Title: 2,4-Dihydroxypteridine

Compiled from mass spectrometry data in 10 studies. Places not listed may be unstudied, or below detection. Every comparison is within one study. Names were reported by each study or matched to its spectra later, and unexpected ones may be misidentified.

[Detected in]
- feces (Homo sapiens) [2 studies]
- blood plasma (Homo sapiens) [1 study]
- amniotic fluid (Homo sapiens) [1 study]
- liver (Macaca fascicularis) [1 study]
- hepatic portal vein serum (Macaca fascicularis) [1 study]
- hypothalamus neurons (Mus musculus) [1 study]
- kidney (Mus musculus) [1 study]
- stromatolite mat (microbial community) [1 study]

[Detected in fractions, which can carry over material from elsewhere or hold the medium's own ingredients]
- cultured cells, ethyl acetate extract of culture broth (Escherichia coli) [1 study]

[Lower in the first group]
- colorectal cancer vs healthy controls — human feces — 1.5-fold (n=30)